# pre8, Probable proteasome subunit alpha type-2 in Schizosaccharomyces pombe

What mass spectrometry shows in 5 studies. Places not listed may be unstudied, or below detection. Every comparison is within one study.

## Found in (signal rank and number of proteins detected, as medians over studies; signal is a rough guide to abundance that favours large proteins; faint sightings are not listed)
cultured cells: #620 of 2400 (3 studies, 590 to 920)

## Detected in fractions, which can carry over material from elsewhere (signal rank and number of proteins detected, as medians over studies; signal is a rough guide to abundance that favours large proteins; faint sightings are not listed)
cultured cells, culture medium: #820 of 2800 (1 study)

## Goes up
phosphate-free medium for 8 h vs before starvation, in Schizosaccharomyces pombe whole-cell lysates: 1.4x
phosphate-free medium for 12 h vs before starvation, in Schizosaccharomyces pombe whole-cell lysates: 1.5x
phosphate-free medium for 24 h vs before starvation, in Schizosaccharomyces pombe whole-cell lysates: 1.6x